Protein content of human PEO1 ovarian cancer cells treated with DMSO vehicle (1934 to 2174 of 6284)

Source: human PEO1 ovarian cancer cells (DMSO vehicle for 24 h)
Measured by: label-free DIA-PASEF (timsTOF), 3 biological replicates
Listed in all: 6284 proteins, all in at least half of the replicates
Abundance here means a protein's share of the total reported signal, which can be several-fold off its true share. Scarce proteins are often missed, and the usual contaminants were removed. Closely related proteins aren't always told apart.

| rank | gene name | name | abundance (ppm) |
| --- | --- | --- | --- |
| 1934 | TMF1 | TATA element modulatory factor | 85 |
| 1935 | SURF1 | Surfeit locus protein 1 | 85 |
| 1936 | NDUFB1 | NADH dehydrogenase [ubiquinone] 1 beta subcomplex subunit 1 | 85 |
| 1937 | NASP | Nuclear autoantigenic sperm protein | 85 |
| 1938 | GOLPH3 | Golgi phosphoprotein 3 | 85 |
| 1939 | PKMYT1 | Membrane-associated tyrosine- and threonine-specific cdc2-inhibitory kinase | 85 |
| 1940 | LYRM4 | LYR motif-containing protein 4 | 85 |
| 1941 | SNX27 | Sorting nexin-27 | 85 |
| 1942 | SEPTIN10 | Septin-10 | 85 |
| 1943 | CD2AP | CD2-associated protein | 85 |
| 1944 | FASTKD5 | FAST kinase domain-containing protein 5, mitochondrial | 85 |
| 1945 | SCOC | Short coiled-coil protein | 85 |
| 1946 | SUPV3L1 | ATP-dependent RNA helicase SUPV3L1, mitochondrial | 85 |
| 1947 | EXD2 | Exonuclease 3'-5' domain-containing protein 2 | 85 |
| 1948 | OSBPL8 | Oxysterol-binding protein-related protein 8 | 85 |
| 1949 | RFT1 | Man(5)GlcNAc(2)-PP-dolichol translocation protein RFT1 | 84 |
| 1950 | PTK7 | Inactive tyrosine-protein kinase 7 | 84 |
| 1951 | SCD | Stearoyl-CoA desaturase | 84 |
| 1952 | ZNF638 | Zinc finger protein 638 | 84 |
| 1953 | ISG20L2 | Interferon-stimulated 20 kDa exonuclease-like 2 | 84 |
| 1954 | NRM | Nurim | 84 |
| 1955 | SLC25A25 | Mitochondrial adenyl nucleotide antiporter SLC25A25 | 84 |
| 1956 | KDM4B | Lysine-specific demethylase 4B | 84 |
| 1957 | SPATS2L | SPATS2-like protein | 84 |
| 1958 | CNNM3 | Metal transporter CNNM3 | 84 |
| 1959 | EMC3 | ER membrane protein complex subunit 3 | 84 |
| 1960 | STAT1 | Signal transducer and activator of transcription 1-alpha/beta | 84 |
| 1961 | MAX | Protein max | 84 |
| 1962 | TMEM123 | Porimin | 84 |
| 1963 | TMEM30A | Cell cycle control protein 50A | 84 |
| 1964 | PLS3 | Plastin-3 | 83 |
| 1965 | ACAT2 | Acetyl-CoA acetyltransferase, cytosolic | 83 |
| 1966 | RAB19 | Ras-related protein Rab-19 | 83 |
| 1967 | GLUD2 | Glutamate dehydrogenase 2, mitochondrial | 83 |
| 1968 | STK24 | Serine/threonine-protein kinase 24 | 83 |
| 1969 | NDUFAF4 | NADH dehydrogenase [ubiquinone] 1 alpha subcomplex assembly factor 4 | 83 |
| 1970 | LARP4B | La-related protein 4B | 83 |
| 1971 | RNMT | mRNA cap guanine-N(7) methyltransferase | 83 |
| 1972 | RANBP2 | E3 SUMO-protein ligase RanBP2 | 83 |
| 1973 | DEGS1 | Sphingolipid delta(4)-desaturase DES1 | 83 |
| 1974 | NHERF2 | Na(+)/H(+) exchange regulatory cofactor NHE-RF2 | 83 |
| 1975 | KIF22 | Kinesin-like protein KIF22 | 83 |
| 1976 | MYO5A | Unconventional myosin-Va | 83 |
| 1977 | MCM7 | DNA replication licensing factor MCM7 | 83 |
| 1978 | SRM | Spermidine synthase | 83 |
| 1979 | RBM22 | Pre-mRNA-splicing factor RBM22 | 83 |
| 1980 | TMEM70 | Transmembrane protein 70, mitochondrial | 83 |
| 1981 | MRPL51 | Large ribosomal subunit protein mL51 | 83 |
| 1982 | SMARCE1 | SWI/SNF-related matrix-associated actin-dependent regulator of chromatin subfamily E member 1 | 83 |
| 1983 | VIRMA | Protein virilizer homolog | 83 |
| 1984 | DAP3 | Small ribosomal subunit protein mS29 | 83 |
| 1985 | MYO18A | Unconventional myosin-XVIIIa | 83 |
| 1986 | B3GAT3 | Galactosylgalactosylxylosylprotein 3-beta-glucuronosyltransferase 3 | 83 |
| 1987 | PNO1 | RNA-binding protein PNO1 | 83 |
| 1988 | ALG5 | Dolichyl-phosphate beta-glucosyltransferase | 82 |
| 1989 | ENPP4 | Bis(5'-adenosyl)-triphosphatase ENPP4 | 82 |
| 1990 | TTF2 | Transcription termination factor 2 | 82 |
| 1991 | ALDH6A1 | Methylmalonate-semialdehyde/malonate-semialdehyde dehydrogenase [acylating], mitochondrial | 82 |
| 1992 | CSTB | Cystatin-B | 82 |
| 1993 | IGFBP3 | Insulin-like growth factor-binding protein 3 | 82 |
| 1994 | PXDN | Peroxidasin homolog | 82 |
| 1995 | LRRC8E | Volume-regulated anion channel subunit LRRC8E | 82 |
| 1996 | IGF2BP3 | Insulin-like growth factor 2 mRNA-binding protein 3 | 82 |
| 1997 | MMGT1 | ER membrane protein complex subunit 5 | 82 |
| 1998 | SMARCB1 | SWI/SNF-related matrix-associated actin-dependent regulator of chromatin subfamily B member 1 | 82 |
| 1999 | MTARC2 | Mitochondrial amidoxime reducing component 2 | 82 |
| 2000 | EPB41L5 | Band 4.1-like protein 5 | 82 |
| 2001 | POLRMT | DNA-directed RNA polymerase, mitochondrial | 82 |
| 2002 | PINX1 | PIN2/TERF1-interacting telomerase inhibitor 1 | 82 |
| 2003 | APEX1 | DNA repair nuclease/redox regulator APEX1 | 82 |
| 2004 | NDUFB3 | NADH dehydrogenase [ubiquinone] 1 beta subcomplex subunit 3 | 82 |
| 2005 | NUP160 | Nuclear pore complex protein Nup160 | 82 |
| 2006 | HDGFL2 | Hepatoma-derived growth factor-related protein 2 | 82 |
| 2007 | UMPS | Uridine 5'-monophosphate synthase | 82 |
| 2008 | WDFY1 | WD repeat and FYVE domain-containing protein 1 | 82 |
| 2009 | EIF5B | Eukaryotic translation initiation factor 5B | 82 |
| 2010 | MKRN2 | E3 ubiquitin-protein ligase makorin-2 | 82 |
| 2011 | RPRD1B | Regulation of nuclear pre-mRNA domain-containing protein 1B | 82 |
| 2012 | IBA57 | Iron-sulfur cluster assembly factor IBA57, mitochondrial | 81 |
| 2013 | IMP4 | U3 small nucleolar ribonucleoprotein protein IMP4 | 81 |
| 2014 | SCRIB | Protein scribble homolog | 81 |
| 2015 | AURKB | Aurora kinase B | 81 |
| 2016 | BOD1L1 | Biorientation of chromosomes in cell division protein 1-like 1 | 81 |
| 2017 | PURB | Transcriptional regulator protein Pur-beta | 81 |
| 2018 | SRPK1 | SRSF protein kinase 1 | 81 |
| 2019 | SLC16A3 | Monocarboxylate transporter 4 | 81 |
| 2020 | APOO | MICOS complex subunit MIC26 | 81 |
| 2021 | ADPGK | ADP-dependent glucokinase | 81 |
| 2022 | INCENP | Inner centromere protein | 81 |
| 2023 | TEX10 | Testis-expressed protein 10 | 81 |
| 2024 | SPRYD4 | SPRY domain-containing protein 4 | 81 |
| 2025 | FNDC3A | Fibronectin type-III domain-containing protein 3A | 81 |
| 2026 | SMARCC1 | SWI/SNF complex subunit SMARCC1 | 81 |
| 2027 | TMX4 | Thioredoxin-related transmembrane protein 4 | 81 |
| 2028 | NFS1 | Cysteine desulfurase | 81 |
| 2029 | OS9 | Protein OS-9 | 81 |
| 2030 | CENPB | Major centromere autoantigen B | 81 |
| 2031 | PAFAH1B1 | Platelet-activating factor acetylhydrolase IB subunit beta | 81 |
| 2032 | LAMB1 | Laminin subunit beta-1 | 81 |
| 2033 | STOM | Stomatin | 80 |
| 2034 | CTCF | Transcriptional repressor CTCF | 80 |
| 2035 | USP39 | Ubiquitin carboxyl-terminal hydrolase 39 | 80 |
| 2036 | UFD1 | Ubiquitin recognition factor in ER-associated degradation protein 1 | 80 |
| 2037 | APRT | Adenine phosphoribosyltransferase | 80 |
| 2038 | TIMM8A | Mitochondrial import inner membrane translocase subunit Tim8 A | 80 |
| 2039 | RDH14 | Retinol dehydrogenase 14 | 80 |
| 2040 | PSME3 | Proteasome activator complex subunit 3 | 80 |
| 2041 | NOL10 | Nucleolar protein 10 | 80 |
| 2042 | SP3 | Transcription factor Sp3 | 80 |
| 2043 | EP400 | E1A-binding protein p400 | 80 |
| 2044 | SRCAP | Helicase SRCAP | 80 |
| 2045 | TIA1 | Cytotoxic granule associated RNA binding protein TIA1 | 80 |
| 2046 | ACSF2 | Medium-chain acyl-CoA ligase ACSF2, mitochondrial | 80 |
| 2047 | PKN2 | Serine/threonine-protein kinase N2 | 80 |
| 2048 | LSM12 | Protein LSM12 | 79 |
| 2049 | PRKCI | Protein kinase C iota type | 79 |
| 2050 | SYAP1 | Synapse-associated protein 1 | 79 |
| 2051 | CPSF2 | Cleavage and polyadenylation specificity factor subunit 2 | 79 |
| 2052 | ARFGAP1 | ADP-ribosylation factor GTPase-activating protein 1 | 79 |
| 2053 | NCSTN | Nicastrin | 79 |
| 2054 | COPS2 | COP9 signalosome complex subunit 2 | 79 |
| 2055 | GCN1 | Stalled ribosome sensor GCN1 | 79 |
| 2056 | MRPS33 | Small ribosomal subunit protein mS33 | 79 |
| 2057 | EIF3A | Eukaryotic translation initiation factor 3 subunit A | 79 |
| 2058 | DNMBP | Dynamin-binding protein | 79 |
| 2059 | FARS2 | Phenylalanine--tRNA ligase, mitochondrial | 79 |
| 2060 | PSMA1 | Proteasome subunit alpha type-1 | 79 |
| 2061 | SUPT6H | Transcription elongation factor SPT6 | 79 |
| 2062 | SPTBN2 | Spectrin beta chain, non-erythrocytic 2 | 79 |
| 2063 | PAFAH1B3 | Platelet-activating factor acetylhydrolase IB subunit alpha1 | 79 |
| 2064 | NUDT16L1 | Tudor-interacting repair regulator protein | 79 |
| 2065 | PSMA5 | Proteasome subunit alpha type-5 | 79 |
| 2066 | SCAF11 | Protein SCAF11 | 79 |
| 2067 | MINPP1 | Multiple inositol polyphosphate phosphatase 1 | 78 |
| 2068 | MYH10 | Myosin-10 | 78 |
| 2069 | ELAC2 | Zinc phosphodiesterase ELAC protein 2 | 78 |
| 2070 | CD2BP2 | CD2 antigen cytoplasmic tail-binding protein 2 | 78 |
| 2071 | P4HA2 | Prolyl 4-hydroxylase subunit alpha-2 | 78 |
| 2072 | NENF | Neudesin | 78 |
| 2073 | H1-10 | Histone H1.10 | 78 |
| 2074 | BICD2 | Protein bicaudal D homolog 2 | 78 |
| 2075 | NUP188 | Nucleoporin NUP188 | 78 |
| 2076 | PDIA5 | Protein disulfide-isomerase A5 | 78 |
| 2077 | PIP4K2C | Phosphatidylinositol 5-phosphate 4-kinase type-2 gamma | 78 |
| 2078 | KRI1 | Protein KRI1 homolog | 78 |
| 2079 | CUL2 | Cullin-2 | 78 |
| 2080 | KIF23 | Kinesin-like protein KIF23 | 77 |
| 2081 | FBLN1 | Fibulin-1 | 77 |
| 2082 | FDX2 | Ferredoxin-2, mitochondrial | 77 |
| 2083 | ESRP1 | Epithelial splicing regulatory protein 1 | 77 |
| 2084 | TOR1A | Torsin-1A | 77 |
| 2085 | ZBTB7A | Zinc finger and BTB domain-containing protein 7A | 77 |
| 2086 | SEC24C | Protein transport protein Sec24C | 77 |
| 2087 | GLA | Alpha-galactosidase A | 77 |
| 2088 | EPHA1 | Ephrin type-A receptor 1 | 77 |
| 2089 | USE1 | Vesicle transport protein USE1 | 77 |
| 2090 | RBM19 | Probable RNA-binding protein 19 | 77 |
| 2091 | SYF2 | Pre-mRNA-splicing factor SYF2 | 77 |
| 2092 | CLTA | Clathrin light chain A | 77 |
| 2093 | TOMM40L | Mitochondrial import receptor subunit TOM40B | 77 |
| 2094 | MGAT2 | Alpha-1,6-mannosyl-glycoprotein 2-beta-N-acetylglucosaminyltransferase | 77 |
| 2095 | MBOAT7 | Membrane-bound acylglycerophosphatidylinositol O-acyltransferase MBOAT7 | 77 |
| 2096 | NDUFAF3 | NADH dehydrogenase [ubiquinone] 1 alpha subcomplex assembly factor 3 | 77 |
| 2097 | QTRT2 | Queuine tRNA-ribosyltransferase accessory subunit 2 | 77 |
| 2098 | NXT1 | NTF2-related export protein 1 | 77 |
| 2099 | FAM234A | Protein FAM234A | 77 |
| 2100 | COX18 | Cytochrome c oxidase assembly protein COX18, mitochondrial | 77 |
| 2101 | GLCE | D-glucuronyl C5-epimerase | 77 |
| 2102 | RCL1 | RNA 3'-terminal phosphate cyclase-like protein | 76 |
| 2103 | RMDN1 | Regulator of microtubule dynamics protein 1 | 76 |
| 2104 | TMEM19 | Transmembrane protein 19 | 76 |
| 2105 | RDH13 | Retinol dehydrogenase 13 | 76 |
| 2106 | DPYSL3 | Dihydropyrimidinase-related protein 3 | 76 |
| 2107 | EPHA2 | Ephrin type-A receptor 2 | 76 |
| 2108 | USP14 | Ubiquitin carboxyl-terminal hydrolase 14 | 76 |
| 2109 | PSMD13 | 26S proteasome non-ATPase regulatory subunit 13 | 76 |
| 2110 | DIAPH2 | Protein diaphanous homolog 2 | 76 |
| 2111 | MDC1 | Mediator of DNA damage checkpoint protein 1 | 76 |
| 2112 | SLC44A1 | Choline transporter-like protein 1 | 76 |
| 2113 | PPIE | Peptidyl-prolyl cis-trans isomerase E | 76 |
| 2114 | SUMO2 | Small ubiquitin-related modifier 2 | 76 |
| 2115 | BCKDK | Branched-chain alpha-ketoacid dehydrogenase kinase | 76 |
| 2116 | MFN1 | Mitofusin-1 | 76 |
| 2117 | FNDC3B | Fibronectin type III domain-containing protein 3B | 76 |
| 2118 | COMT | Catechol O-methyltransferase | 76 |
| 2119 | CWC25 | Pre-mRNA-splicing factor CWC25 homolog | 76 |
| 2120 | TRIM25 | E3 ubiquitin/ISG15 ligase TRIM25 | 76 |
| 2121 | XPO1 | Exportin-1 | 76 |
| 2122 | UGT8 | 2-hydroxyacylsphingosine 1-beta-galactosyltransferase | 76 |
| 2123 | TXNDC17 | Thioredoxin domain-containing protein 17 | 76 |
| 2124 | NDC1 | Nucleoporin NDC1 | 76 |
| 2125 | EOGT | EGF domain-specific O-linked N-acetylglucosamine transferase | 76 |
| 2126 | ZC3H13 | Zinc finger CCCH domain-containing protein 13 | 76 |
| 2127 | HSP90AA4P | Putative heat shock protein HSP 90-alpha A4 | 76 |
| 2128 | UBE2I | SUMO-conjugating enzyme UBC9 | 75 |
| 2129 | LSM7 | U6 snRNA-associated Sm-like protein LSm7 | 75 |
| 2130 | TPD52L2 | Tumor protein D54 | 75 |
| 2131 | MIX23 | Protein MIX23 | 75 |
| 2132 | CGAS | Cyclic GMP-AMP synthase | 75 |
| 2133 | ADSS2 | Adenylosuccinate synthetase isozyme 2 | 75 |
| 2134 | MRPS18C | Small ribosomal subunit protein bS18m | 75 |
| 2135 | RBM34 | RNA-binding protein 34 | 75 |
| 2136 | MYL3 | Myosin light chain 3 | 75 |
| 2137 | NIT1 | Deaminated glutathione amidase | 75 |
| 2138 | PDLIM7 | PDZ and LIM domain protein 7 | 75 |
| 2139 | SCAF4 | SR-related and CTD-associated factor 4 | 75 |
| 2140 | EIF3G | Eukaryotic translation initiation factor 3 subunit G | 75 |
| 2141 | PALS1 | Protein PALS1 | 75 |
| 2142 | ACTR3 | Actin-related protein 3 | 75 |
| 2143 | CD47 | Leukocyte surface antigen CD47 | 75 |
| 2144 | EMC4 | ER membrane protein complex subunit 4 | 75 |
| 2145 | CASC3 | Protein CASC3 | 75 |
| 2146 | PHIP | PH-interacting protein | 75 |
| 2147 | EMC8 | ER membrane protein complex subunit 8 | 75 |
| 2148 | BCS1L | Mitochondrial chaperone BCS1 | 75 |
| 2149 | EXOSC5 | Exosome complex component RRP46 | 75 |
| 2150 | ETF1 | Eukaryotic peptide chain release factor subunit 1 | 75 |
| 2151 | LTA4H | Leukotriene A-4 hydrolase | 75 |
| 2152 | SMC4 | Structural maintenance of chromosomes protein 4 | 75 |
| 2153 | HNRNPLL | Heterogeneous nuclear ribonucleoprotein L-like | 75 |
| 2154 | TIMM13 | Mitochondrial import inner membrane translocase subunit Tim13 | 75 |
| 2155 | EDF1 | Endothelial differentiation-related factor 1 | 74 |
| 2156 | TATDN1 | Deoxyribonuclease TATDN1 | 74 |
| 2157 | HSD17B7 | 3-keto-steroid reductase/17-beta-hydroxysteroid dehydrogenase 7 | 74 |
| 2158 | BCKDHA | 2-oxoisovalerate dehydrogenase subunit alpha, mitochondrial | 74 |
| 2159 | METTL9 | Protein-L-histidine N-pros-methyltransferase | 74 |
| 2160 | NPM3 | Nucleoplasmin-3 | 74 |
| 2161 | SLC44A2 | Choline transporter-like protein 2 | 74 |
| 2162 | SLC43A3 | Equilibrative nucleobase transporter 1 | 74 |
| 2163 | MFGE8 | Lactadherin | 74 |
| 2164 | PPIC | Peptidyl-prolyl cis-trans isomerase C | 74 |
| 2165 | ARID4B | AT-rich interactive domain-containing protein 4B | 74 |
| 2166 | SOD1 | Superoxide dismutase [Cu-Zn] | 74 |
| 2167 | GOLGA5 | Golgin subfamily A member 5 | 74 |
| 2168 | DDX56 | Probable ATP-dependent RNA helicase DDX56 | 74 |
| 2169 | CAV2 | Caveolin-2 | 74 |
| 2170 | EHHADH | Peroxisomal bifunctional enzyme | 74 |
| 2171 | EDC4 | Enhancer of mRNA-decapping protein 4 | 74 |
| 2172 | UBE2J1 | Ubiquitin-conjugating enzyme E2 J1 | 74 |
| 2173 | POMK | Protein O-mannose kinase | 74 |
| 2174 | SSBP1 | Single-stranded DNA-binding protein, mitochondrial | 74 |